# Alox12 Polyunsaturated fatty acid lipoxygenase ALOX12 in Rattus norvegicus

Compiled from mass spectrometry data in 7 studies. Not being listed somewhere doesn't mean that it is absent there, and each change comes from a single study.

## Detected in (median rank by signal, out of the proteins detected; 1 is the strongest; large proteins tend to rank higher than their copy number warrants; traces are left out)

- blood  rank 580 of 1400 (1 study)
- spleen  rank 1500 of 2600 (1 study)
- left atrium  rank 2400 of 5600 (1 study)
- glomerulus  rank 2800 of 6200 (1 study)
- kidney tubules  rank 3000 of 5900 (1 study)
- lung  rank 3600 of 7600 (2 studies, 3100 to 4100)
- right atrium  rank 3900 of 5700 (1 study)

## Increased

- lung tissue of rats | 3 h after oleic acid vs before treatment | 2.4-fold (n=3)
- T10 spinal cord tissue of adult female rats | spinal cord injury vs sham-operated control | quantified only in injury (n=3)

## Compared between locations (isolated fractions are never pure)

- heart tissue of rats | left atrium vs left ventricle | 32-fold higher (n=3)